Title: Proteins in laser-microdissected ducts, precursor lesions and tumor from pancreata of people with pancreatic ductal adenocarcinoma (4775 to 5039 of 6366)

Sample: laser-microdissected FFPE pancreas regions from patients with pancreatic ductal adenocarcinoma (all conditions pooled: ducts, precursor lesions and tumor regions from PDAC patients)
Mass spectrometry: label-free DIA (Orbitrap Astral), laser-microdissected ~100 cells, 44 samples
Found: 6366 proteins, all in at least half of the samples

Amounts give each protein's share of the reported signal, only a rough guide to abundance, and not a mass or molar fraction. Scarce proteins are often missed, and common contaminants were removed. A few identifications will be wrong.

4775. Serine/threonine-protein kinase 10 (STK10); 16 ppm, seen in 33 of 44
4776. Pseudouridylate synthase TRUB1 (TRUB1); 16 ppm, seen in 39 of 44
4777. Mitochondrial import inner membrane translocase subunit Tim10 B (TIMM10B); 16 ppm, seen in 42 of 44
4778. FH1/FH2 domain-containing protein 1 (FHOD1); 16 ppm, seen in 33 of 44
4779. Deoxyguanosine kinase, mitochondrial (DGUOK); 16 ppm, seen in 37 of 44
4780. Probable RNA-binding protein 19 (RBM19); 16 ppm, seen in 39 of 44
4781. Transforming growth factor-beta receptor-associated protein 1 (TGFBRAP1); 16 ppm, seen in 43 of 44
4782. Ubiquitin thioesterase otulin (OTULIN); 16 ppm, seen in 38 of 44
4783. Myotubularin-related protein 9 (MTMR9); 16 ppm, seen in 41 of 44
4784. Differentially expressed in FDCP 6 homolog (DEF6); 16 ppm, seen in 36 of 44
4785. Lysine-rich nucleolar protein 1 (KNOP1); 16 ppm, seen in 32 of 44
4786. Glucoside xylosyltransferase 1 (GXYLT1); 16 ppm, seen in 38 of 44
4787. Cysteine protease ATG4B (ATG4B); 16 ppm, seen in 34 of 44
4788. Myogenesis-regulating glycosidase (MYORG); 16 ppm, seen in 30 of 44
4789. Stromal cell-derived factor 2 (SDF2); 16 ppm, seen in 34 of 44
4790. Transgelin-3 (TAGLN3); 16 ppm, seen in 29 of 44
4791. Phosphomannomutase 1 (PMM1); 16 ppm, seen in 31 of 44
4792. Forkhead box protein P1 (FOXP1); 16 ppm, seen in 35 of 44
4793. E3 ubiquitin-protein ligase RBBP6 (RBBP6); 16 ppm, seen in 39 of 44
4794. 5'-AMP-activated protein kinase subunit beta-2 (PRKAB2); 16 ppm, seen in 37 of 44
4795. RNA N(6)-adenosine-methyltransferase METTL16 (METTL16); 16 ppm, seen in 36 of 44
4796. CCR4-NOT transcription complex subunit 4 (CNOT4); 16 ppm, seen in 37 of 44
4797. LisH domain-containing protein ARMC9 (ARMC9); 16 ppm, seen in 30 of 44
4798. Ribonuclease P protein subunit p25 (RPP25); 16 ppm, seen in 32 of 44
4799. Segment polarity protein dishevelled homolog DVL-3 (DVL3); 16 ppm, seen in 40 of 44
4800. Caveolae-associated protein 2 (CAVIN2); 16 ppm, seen in 30 of 44
4801. Ras GTPase-activating protein 2 (RASA2); 16 ppm, seen in 35 of 44
4802. DNA-directed RNA polymerase I subunit RPA49 (POLR1E); 16 ppm, seen in 33 of 44
4803. Collagen alpha-1(XIII) chain (COL13A1); 16 ppm, seen in 24 of 44
4804. Telomeric repeat-binding factor 2 (TERF2); 16 ppm, seen in 37 of 44
4805. ADP-ribose glycohydrolase OARD1 (OARD1); 16 ppm, seen in 31 of 44
4806. Origin recognition complex subunit 2 (ORC2); 16 ppm, seen in 38 of 44
4807. Macrophage mannose receptor 1 (MRC1); 16 ppm, seen in 26 of 44
4808. 15-hydroxyprostaglandin dehydrogenase [NAD(+)] (HPGD); 16 ppm, seen in 24 of 44
4809. Lys-63-specific deubiquitinase BRCC36 (BRCC3); 16 ppm, seen in 39 of 44
4810. Elongator complex protein 2 (ELP2); 16 ppm, seen in 40 of 44
4811. Histone lysine demethylase PHF8 (PHF8); 16 ppm, seen in 40 of 44
4812. BLOC-1-related complex subunit 7 (BORCS7); 16 ppm, seen in 35 of 44
4813. DNA ligase 1 (LIG1); 16 ppm, seen in 38 of 44
4814. Coiled-coil domain-containing protein 80 (CCDC80); 16 ppm, seen in 32 of 44
4815. RCC1-like G exchanging factor-like protein (RCC1L); 16 ppm, seen in 30 of 44
4816. Biorientation of chromosomes in cell division protein 1-like 1 (BOD1L1); 16 ppm, seen in 30 of 44
4817. TAF6-like RNA polymerase II p300/CBP-associated factor-associated factor 65 kDa subunit 6L (TAF6L); 16 ppm, seen in 33 of 44
4818. WD repeat-containing protein 74 (WDR74); 16 ppm, seen in 37 of 44
4819. Peroxisomal membrane protein 11B (PEX11B); 16 ppm, seen in 36 of 44
4820. Zinc finger TRAF-type-containing protein 1 (ZFTRAF1); 16 ppm, seen in 37 of 44
4821. BTB/POZ domain-containing protein KCTD14 (KCTD14); 16 ppm, seen in 22 of 44
4822. Legumain (LGMN); 16 ppm, seen in 30 of 44
4823. Mitochondrial import inner membrane translocase subunit Tim8 B (TIMM8B); 16 ppm, seen in 34 of 44
4824. ATP-binding cassette sub-family C member 4 (ABCC4); 16 ppm, seen in 29 of 44
4825. TBC1 domain family member 13 (TBC1D13); 16 ppm, seen in 39 of 44
4826. Sulfiredoxin-1 (SRXN1); 16 ppm, seen in 34 of 44
4827. E3 ubiquitin-protein ligase listerin (LTN1); 16 ppm, seen in 40 of 44
4828. TBC1 domain family member 8B (TBC1D8B); 16 ppm, seen in 40 of 44
4829. Small ribosomal subunit protein uS17m (MRPS17); 16 ppm, seen in 37 of 44
4830. DNA-directed RNA polymerase III subunit RPC1 (POLR3A); 16 ppm, seen in 39 of 44
4831. Uridine-cytidine kinase-like 1 (UCKL1); 16 ppm, seen in 41 of 44
4832. Histone deacetylase complex subunit SAP30L (SAP30L); 16 ppm, seen in 31 of 44
4833. COMM domain-containing protein 7 (COMMD7); 16 ppm, seen in 39 of 44
4834. Probable thioesterase PNKD (PNKD); 16 ppm, seen in 27 of 44
4835. Ganglioside-induced differentiation-associated protein 2 (GDAP2); 16 ppm, seen in 39 of 44
4836. Glucose-fructose oxidoreductase domain-containing protein 2 (GFOD2); 16 ppm, seen in 37 of 44
4837. Endoplasmic reticulum protein SC65 (P3H4); 16 ppm, seen in 27 of 44
4838. Ribosome biogenesis protein NSA2 homolog (NSA2); 16 ppm, seen in 33 of 44
4839. Secreted frizzled-related protein 2 (SFRP2); 15 ppm, seen in 26 of 44
4840. Glycerol kinase (GK); 15 ppm, seen in 28 of 44
4841. Large ribosomal subunit protein mL55 (MRPL55); 15 ppm, seen in 28 of 44
4842. H(+)/Cl(-) exchange transporter 5 (CLCN5); 15 ppm, seen in 32 of 44
4843. Serine/threonine-protein kinase D2 (PRKD2); 15 ppm, seen in 39 of 44
4844. Bromodomain adjacent to zinc finger domain protein 2A (BAZ2A); 15 ppm, seen in 36 of 44
4845. NAD(P)H oxidoreductase RTN4IP1, mitochondrial (RTN4IP1); 15 ppm, seen in 37 of 44
4846. Nuclear distribution protein nudE homolog 1 (NDE1); 15 ppm, seen in 36 of 44
4847. Oligosaccharyltransferase complex subunit OSTC (OSTC); 15 ppm, seen in 36 of 44
4848. Ankyrin repeat domain-containing protein 17 (ANKRD17); 15 ppm, seen in 41 of 44
4849. Trafficking protein particle complex subunit 12 (TRAPPC12); 15 ppm, seen in 37 of 44
4850. Inhibitor of nuclear factor kappa-B kinase subunit alpha (CHUK); 15 ppm
4851. KICSTOR complex protein SZT2 (SZT2); 15 ppm, seen in 35 of 44
4852. Ras-related protein Rab-3B (RAB3B); 15 ppm, seen in 23 of 44
4853. Zinc finger MYM-type protein 4 (ZMYM4); 15 ppm, seen in 39 of 44
4854. SWI/SNF-related matrix-associated actin-dependent regulator of chromatin subfamily D member 1 (SMARCD1); 15 ppm, seen in 36 of 44
4855. Glycerol-3-phosphate acyltransferase 4 (GPAT4); 15 ppm, seen in 33 of 44
4856. Dihydroorotate dehydrogenase (quinone), mitochondrial (DHODH); 15 ppm, seen in 35 of 44
4857. Very-long-chain (3R)-3-hydroxyacyl-CoA dehydratase 2 (HACD2); 15 ppm, seen in 38 of 44
4858. M-phase phosphoprotein 8 (MPHOSPH8); 15 ppm, seen in 40 of 44
4859. General transcription and DNA repair factor IIH helicase/translocase subunit XPB (ERCC3); 15 ppm, seen in 38 of 44
4860. D-glucuronyl C5-epimerase (GLCE); 15 ppm, seen in 38 of 44
4861. Peptidyl-prolyl cis-trans isomerase FKBP7 (FKBP7); 15 ppm, seen in 32 of 44
4862. DNA-directed RNA polymerase III subunit RPC3 (POLR3C); 15 ppm, seen in 33 of 44
4863. Metaxin-3 (MTX3); 15 ppm, seen in 37 of 44
4864. Pirin (PIR); 15 ppm, seen in 40 of 44
4865. Tyrosine-protein phosphatase non-receptor type 18 (PTPN18); 15 ppm, seen in 34 of 44
4866. Telomere length regulation protein TEL2 homolog (TELO2); 15 ppm, seen in 35 of 44
4867. Vacuolar protein sorting-associated protein 37B (VPS37B); 15 ppm, seen in 40 of 44
4868. Serine/threonine-protein kinase 17A (STK17A); 15 ppm, seen in 35 of 44
4869. Ral guanine nucleotide dissociation stimulator-like 2 (RGL2); 15 ppm, seen in 40 of 44
4870. ATP synthase mitochondrial F1 complex assembly factor 1 (ATPAF1); 15 ppm, seen in 36 of 44
4871. Protein O-linked-mannose beta-1,2-N-acetylglucosaminyltransferase 1 (POMGNT1); 15 ppm, seen in 37 of 44
4872. Metalloproteinase inhibitor 2 (TIMP2); 15 ppm, seen in 37 of 44
4873. Integrator complex subunit 2 (INTS2); 15 ppm, seen in 34 of 44
4874. Guanylate cyclase soluble subunit beta-1 (GUCY1B1); 15 ppm, seen in 36 of 44
4875. Active regulator of SIRT1 (RPS19BP1); 15 ppm, seen in 36 of 44
4876. Histone acetyltransferase p300 (EP300); 15 ppm, seen in 40 of 44
4877. Protein-tyrosine kinase 2-beta (PTK2B); 15 ppm, seen in 36 of 44
4878. Nostrin (NOSTRIN); 15 ppm, seen in 25 of 44
4879. Synaptotagmin-like protein 4 (SYTL4); 15 ppm, seen in 34 of 44
4880. Heat shock factor protein 1 (HSF1); 15 ppm, seen in 37 of 44
4881. Nuclear factor 1 X-type (NFIX); 15 ppm, seen in 34 of 44
4882. Mitochondrial inner membrane m-AAA protease component paraplegin (SPG7); 15 ppm, seen in 37 of 44
4883. Mitogen-activated protein kinase kinase kinase 7 (MAP3K7); 15 ppm, seen in 40 of 44
4884. Target of EGR1 protein 1 (TOE1); 15 ppm, seen in 34 of 44
4885. Zinc finger protein 318 (ZNF318); 15 ppm, seen in 37 of 44
4886. HMG box transcription factor BBX (BBX); 15 ppm, seen in 34 of 44
4887. Nucleolar protein 4-like (NOL4L); 15 ppm, seen in 33 of 44
4888. Transmembrane protein 119 (TMEM119); 15 ppm, seen in 26 of 44
4889. Neuron navigator 1 (NAV1); 15 ppm, seen in 35 of 44
4890. Mitochondrial enolase superfamily member 1 (ENOSF1); 15 ppm, seen in 33 of 44
4891. Protein Niban 1 (NIBAN1); 15 ppm, seen in 30 of 44
4892. Ferroptosis suppressor protein 1 (AIFM2); 15 ppm, seen in 41 of 44
4893. Golgi SNAP receptor complex member 1 (GOSR1); 15 ppm, seen in 32 of 44
4894. Collagen alpha-2(V) chain (COL5A2); 15 ppm, seen in 31 of 44
4895. Microtubule-associated protein 1A (MAP1A); 15 ppm, seen in 26 of 44
4896. E3 ubiquitin-protein ligase RNF123 (RNF123); 15 ppm, seen in 35 of 44
4897. RNA guanine-N7 methyltransferase activating subunit (RAMAC); 15 ppm, seen in 30 of 44
4898. Regulator of microtubule dynamics protein 2 (RMDN2); 15 ppm, seen in 36 of 44
4899. Mitogen-activated protein kinase kinase kinase 5 (MAP3K5); 15 ppm, seen in 40 of 44
4900. Protein KHNYN (KHNYN); 15 ppm, seen in 38 of 44
4901. Uncharacterized protein CXorf38 (CXorf38); 15 ppm, seen in 37 of 44
4902. Toll-like receptor 3 (TLR3); 15 ppm, seen in 23 of 44
4903. Uncharacterized protein KIAA1143 (KIAA1143); 15 ppm, seen in 34 of 44
4904. Neutrophil elastase (ELANE); 15 ppm, seen in 25 of 44
4905. Transmembrane protein 51 (TMEM51); 15 ppm, seen in 29 of 44
4906. Immunoglobulin superfamily member 3 (IGSF3); 15 ppm, seen in 32 of 44
4907. Double-stranded RNA-binding protein Staufen homolog 2 (STAU2); 15 ppm, seen in 41 of 44
4908. HCLS1-associated protein X-1 (HAX1); 15 ppm, seen in 37 of 44
4909. Zinc phosphodiesterase ELAC protein 2 (ELAC2); 15 ppm, seen in 40 of 44
4910. Centrosomal protein 43 (CEP43); 15 ppm, seen in 38 of 44
4911. IQ motif and SEC7 domain-containing protein 2 (IQSEC2); 15 ppm, seen in 38 of 44
4912. mRNA export factor GLE1 (GLE1); 15 ppm, seen in 37 of 44
4913. Mitogen-activated protein kinase kinase kinase 6 (MAP3K6); 15 ppm, seen in 37 of 44
4914. Ras-related protein Rab-24 (RAB24); 15 ppm, seen in 34 of 44
4915. Nuclear envelope integral membrane protein 1 (NEMP1); 15 ppm, seen in 31 of 44
4916. mRNA-decapping enzyme 1A (DCP1A); 15 ppm, seen in 34 of 44
4917. Bifunctional methylenetetrahydrofolate dehydrogenase/cyclohydrolase, mitochondrial (MTHFD2); 15 ppm, seen in 27 of 44
4918. Mediator of RNA polymerase II transcription subunit 12 (MED12); 15 ppm, seen in 42 of 44
4919. Splicing factor 3B subunit 5 (SF3B5); 15 ppm, seen in 40 of 44
4920. Transmembrane emp24 domain-containing protein 3 (TMED3); 15 ppm, seen in 30 of 44
4921. BOS complex subunit NOMO2 (NOMO2); 15 ppm, seen in 38 of 44
4922. BRISC and BRCA1-A complex member 1 (BABAM1); 15 ppm, seen in 34 of 44
4923. Beta-mannosidase (MANBA); 15 ppm, seen in 35 of 44
4924. Xaa-Arg dipeptidase (PM20D2); 15 ppm, seen in 30 of 44
4925. Iron-sulfur cluster co-chaperone protein HscB (HSCB); 15 ppm, seen in 32 of 44
4926. Uncharacterized protein C2orf72 (C2orf72); 15 ppm, seen in 22 of 44
4927. GDP-fucose transporter 1 (SLC35C1); 15 ppm, seen in 27 of 44
4928. Peroxisomal membrane protein 2 (PXMP2); 15 ppm, seen in 32 of 44
4929. Anaphase-promoting complex subunit CDC26 (CDC26); 15 ppm, seen in 28 of 44
4930. tRNA (guanine-N(7)-)-methyltransferase (METTL1); 15 ppm, seen in 38 of 44
4931. Calmodulin-like protein 4 (CALML4); 15 ppm, seen in 24 of 44
4932. Probable N-acetyltransferase 14 (NAT14); 15 ppm, seen in 30 of 44
4933. Unconventional myosin-Ia (MYO1A); 15 ppm, seen in 23 of 44
4934. Bis(5'-adenosyl)-triphosphatase ENPP4 (ENPP4); 15 ppm, seen in 35 of 44
4935. Trafficking protein particle complex subunit 11 (TRAPPC11); 15 ppm, seen in 41 of 44
4936. NCK-interacting protein with SH3 domain (NCKIPSD); 15 ppm, seen in 38 of 44
4937. Peroxisomal targeting signal 1 receptor (PEX5); 15 ppm, seen in 38 of 44
4938. ER lumen protein-retaining receptor 2 (KDELR2); 15 ppm, seen in 38 of 44
4939. Thioredoxin domain-containing protein 9 (TXNDC9); 15 ppm, seen in 34 of 44
4940. Mesoderm induction early response protein 1 (MIER1); 15 ppm, seen in 33 of 44
4941. Ankyrin repeat and SAM domain-containing protein 1A (ANKS1A); 15 ppm, seen in 34 of 44
4942. Transcription elongation factor A protein-like 3 (TCEAL3); 15 ppm, seen in 30 of 44
4943. Protein PALS1 (PALS1); 15 ppm, seen in 34 of 44
4944. Dynamin-binding protein (DNMBP); 15 ppm, seen in 36 of 44
4945. Golgin subfamily A member 1 (GOLGA1); 15 ppm, seen in 40 of 44
4946. Oxysterol-binding protein-related protein 11 (OSBPL11); 15 ppm, seen in 36 of 44
4947. Rapamycin-insensitive companion of mTOR (RICTOR); 15 ppm, seen in 38 of 44
4948. Uncharacterized protein C6orf132 (C6orf132); 15 ppm, seen in 30 of 44
4949. Hepatocyte nuclear factor 1-beta (HNF1B); 15 ppm, seen in 22 of 44
4950. Numb-like protein (NUMBL); 15 ppm, seen in 32 of 44
4951. Palmitoyltransferase ZDHHC5 (ZDHHC5); 15 ppm, seen in 38 of 44
4952. Importin-11 (IPO11); 15 ppm, seen in 37 of 44
4953. Taperin (TPRN); 15 ppm, seen in 27 of 44
4954. Ubiquitin carboxyl-terminal hydrolase MINDY-1 (MINDY1); 15 ppm, seen in 34 of 44
4955. Armadillo-like helical domain-containing protein 3 (ARMH3); 15 ppm, seen in 37 of 44
4956. Ubiquitin carboxyl-terminal hydrolase 4 (USP4); 15 ppm, seen in 40 of 44
4957. DNA ligase 4 (LIG4); 14 ppm, seen in 35 of 44
4958. 4-aminobutyrate aminotransferase, mitochondrial (ABAT); 14 ppm, seen in 25 of 44
4959. Non-homologous end-joining factor 1 (NHEJ1); 14 ppm, seen in 33 of 44
4960. Cingulin-like protein 1 (CGNL1); 14 ppm, seen in 27 of 44
4961. 1-phosphatidylinositol 4,5-bisphosphate phosphodiesterase beta-2 (PLCB2); 14 ppm, seen in 30 of 44
4962. Carbohydrate sulfotransferase 14 (CHST14); 14 ppm, seen in 40 of 44
4963. Replication factor C subunit 1 (RFC1); 14 ppm, seen in 35 of 44
4964. Small ribosomal subunit protein uS11m (MRPS11); 14 ppm, seen in 36 of 44
4965. BolA-like protein 1 (BOLA1); 14 ppm, seen in 36 of 44
4966. TSC22 domain family protein 1 (TSC22D1); 14 ppm, seen in 36 of 44
4967. E3 ubiquitin-protein ligase SMURF2 (SMURF2); 14 ppm, seen in 32 of 44
4968. Guanylate cyclase soluble subunit alpha-1 (GUCY1A1); 14 ppm, seen in 38 of 44
4969. FMR1-interacting protein NUFIP2 (NUFIP2); 14 ppm, seen in 37 of 44
4970. Phytanoyl-CoA dioxygenase domain-containing protein 1 (PHYHD1); 14 ppm, seen in 31 of 44
4971. Glucocorticoid modulatory element-binding protein 1 (GMEB1); 14 ppm, seen in 38 of 44
4972. BLOC-2 complex member HPS6 (HPS6); 14 ppm, seen in 38 of 44
4973. WASH complex subunit 3 (WASHC3); 14 ppm, seen in 36 of 44
4974. ATP-binding cassette sub-family D member 1 (ABCD1); 14 ppm, seen in 31 of 44
4975. Serum response factor-binding protein 1 (SRFBP1); 14 ppm, seen in 34 of 44
4976. TLE family member 5 (TLE5); 14 ppm, seen in 37 of 44
4977. Voltage-gated chloride channel TMC4 (TMC4); 14 ppm, seen in 25 of 44
4978. Cytochrome P450 2S1 (CYP2S1); 14 ppm, seen in 33 of 44
4979. Protein unc-13 homolog B (UNC13B); 14 ppm, seen in 36 of 44
4980. Ataxin-3 (ATXN3); 14 ppm, seen in 35 of 44
4981. Sterile alpha motif domain-containing protein 1 (SAMD1); 14 ppm, seen in 41 of 44
4982. Acyl-CoA-binding domain-containing protein 6 (ACBD6); 14 ppm, seen in 36 of 44
4983. Bromodomain-containing protein 3 (BRD3); 14 ppm, seen in 34 of 44
4984. Molybdate-anion transporter (MFSD5); 14 ppm, seen in 32 of 44
4985. Protocadherin beta-5 (PCDHB5); 14 ppm, seen in 37 of 44
4986. Receptor-type tyrosine-protein phosphatase C (PTPRC); 14 ppm, seen in 35 of 44
4987. Ras-related protein Rab-34 (RAB34); 14 ppm, seen in 30 of 44
4988. CCR4-NOT transcription complex subunit 10 (CNOT10); 14 ppm, seen in 35 of 44
4989. Synaptopodin-2 (SYNPO2); 14 ppm, seen in 34 of 44
4990. RING finger protein unkempt homolog (UNK); 14 ppm, seen in 35 of 44
4991. TOX high mobility group box family member 4 (TOX4); 14 ppm, seen in 40 of 44
4992. Oxysterol-binding protein-related protein 5 (OSBPL5); 14 ppm, seen in 34 of 44
4993. Spermatogenesis-associated serine-rich protein 2 (SPATS2); 14 ppm, seen in 39 of 44
4994. E3 ubiquitin-protein ligase TRIM33 (TRIM33); 14 ppm, seen in 40 of 44
4995. Gem-associated protein 4 (GEMIN4); 14 ppm, seen in 40 of 44
4996. Bcl-2 homologous antagonist/killer (BAK1); 14 ppm, seen in 33 of 44
4997. Protein ZNRD2 (ZNRD2); 14 ppm, seen in 34 of 44
4998. Interferon-stimulated gene 20 kDa protein (ISG20); 14 ppm, seen in 38 of 44
4999. Rho guanine nucleotide exchange factor 11 (ARHGEF11); 14 ppm, seen in 36 of 44
5000. Mitochondrial glutathione transporter SLC25A40 (SLC25A40); 14 ppm, seen in 40 of 44
5001. SRSF protein kinase 2 (SRPK2); 14 ppm, seen in 34 of 44
5002. Presenilin-1 (PSEN1); 14 ppm, seen in 36 of 44
5003. Cytoplasmic polyadenylation element-binding protein 4 (CPEB4); 14 ppm, seen in 33 of 44
5004. Complement component C8 beta chain (C8B); 14 ppm, seen in 33 of 44
5005. Heat shock protein beta-8 (HSPB8); 14 ppm, seen in 25 of 44
5006. Exosome complex component RRP40 (EXOSC3); 14 ppm, seen in 37 of 44
5007. Protein FAM168A (FAM168A); 14 ppm, seen in 32 of 44
5008. Rho GTPase-activating protein 4 (ARHGAP4); 14 ppm, seen in 30 of 44
5009. tRNA (uracil-5-)-methyltransferase homolog A (TRMT2A); 14 ppm, seen in 36 of 44
5010. Tetratricopeptide repeat protein 27 (TTC27); 14 ppm, seen in 37 of 44
5011. Cytochrome P450 7B1 (CYP7B1); 14 ppm, seen in 29 of 44
5012. Interleukin-1 receptor-associated kinase 1 (IRAK1); 14 ppm, seen in 39 of 44
5013. DNA-directed RNA polymerase III subunit RPC4 (POLR3D); 14 ppm, seen in 31 of 44
5014. Nucleosome-remodeling factor subunit BPTF (BPTF); 14 ppm, seen in 39 of 44
5015. Macrophage-stimulating protein receptor (MST1R); 14 ppm, seen in 32 of 44
5016. Phosphatidylinositol-3,5-bisphosphate 3-phosphatase MTMR2 (MTMR2); 14 ppm, seen in 37 of 44
5017. Nebulette (NEBL); 14 ppm, seen in 31 of 44
5018. Chromodomain Y-like protein (CDYL); 14 ppm, seen in 33 of 44
5019. Zinc finger protein 687 (ZNF687); 14 ppm, seen in 35 of 44
5020. Pyrroline-5-carboxylate reductase 2 (PYCR2); 14 ppm, seen in 32 of 44
5021. Proline-rich protein 14 (PRR14); 14 ppm, seen in 33 of 44
5022. Peroxisomal ATPase PEX1 (PEX1); 14 ppm, seen in 38 of 44
5023. Lysosomal dipeptide transporter MFSD1 (MFSD1); 14 ppm, seen in 32 of 44
5024. DNA-directed RNA polymerase III subunit RPC5 (POLR3E); 14 ppm, seen in 35 of 44
5025. Intracellular hyaluronan-binding protein 4 (HABP4); 14 ppm, seen in 31 of 44
5026. ATP-dependent zinc metalloprotease YME1L1 (YME1L1); 14 ppm, seen in 36 of 44
5027. NAD-dependent protein deacetylase sirtuin-3, mitochondrial (SIRT3); 14 ppm, seen in 35 of 44
5028. BTB/POZ domain-containing adapter for CUL3-mediated RhoA degradation protein 3 (KCTD10); 14 ppm, seen in 23 of 44
5029. Hydroperoxide isomerase ALOXE3 (ALOXE3); 14 ppm, seen in 25 of 44
5030. Tubulinyl-Tyr carboxypeptidase 1 (VASH1); 14 ppm, seen in 24 of 44
5031. BTB/POZ domain-containing protein KCTD1 (KCTD1); 14 ppm, seen in 35 of 44
5032. RB1-inducible coiled-coil protein 1 (RB1CC1); 14 ppm, seen in 34 of 44
5033. Putative RNA-binding protein Luc7-like 1 (LUC7L); 14 ppm, seen in 40 of 44
5034. Small ribosomal subunit protein uS14m (MRPS14); 14 ppm, seen in 36 of 44
5035. Glutamyl aminopeptidase (ENPEP); 14 ppm, seen in 26 of 44
5036. Protein max (MAX); 14 ppm, seen in 34 of 44
5037. Phosphoinositide 3-kinase adapter protein 1 (PIK3AP1); 14 ppm, seen in 31 of 44
5038. Carnosine N-methyltransferase (CARNMT1); 14 ppm, seen in 32 of 44
5039. Serine/threonine-protein phosphatase 6 regulatory ankyrin repeat subunit B (ANKRD44); 14 ppm, seen in 36 of 44